XP_003355850.1 (ubiquinone biosynthesis protein COQ9, mitochondrial), Sus scrofa

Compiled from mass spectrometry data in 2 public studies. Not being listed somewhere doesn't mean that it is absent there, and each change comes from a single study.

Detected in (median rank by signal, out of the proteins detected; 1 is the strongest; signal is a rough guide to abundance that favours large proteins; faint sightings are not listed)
- heart — #250 of 1300 (2 studies, 210 to 290)
- skeletal muscle (thigh) — #450 of 1700 (1 study)
- skeletal muscle (upper arm) — #430 of 1600 (1 study)
- skeletal muscle — #480 of 1800 (2 studies, 360 to 600)
- biceps femoris muscle — #390 of 910 (1 study)
- triceps brachii muscle — #410 of 950 (1 study)

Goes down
- DMD exon 52 deletion vs wild type, younger than 1 week — skeletal muscle of domestic pigs — 2.9-fold (n=4)